Title: Tb927.10.12890 – bifunctional aminoacyl-tRNA synthetase, putative, Trypanosoma brucei

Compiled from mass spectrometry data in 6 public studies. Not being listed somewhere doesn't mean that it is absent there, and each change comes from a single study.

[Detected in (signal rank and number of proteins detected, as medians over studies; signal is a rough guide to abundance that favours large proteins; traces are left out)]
bloodstream form [no. 150 of 3900 (1 study)]
cultured cells [no. 310 of 3700 (4 studies, 140 to 490)]

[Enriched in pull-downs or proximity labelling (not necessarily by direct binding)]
TbVPS23 pull-down vs untagged control pull-down — anti-GFP pull-downs from cryomilled Trypanosoma brucei cells — 15x (n=2)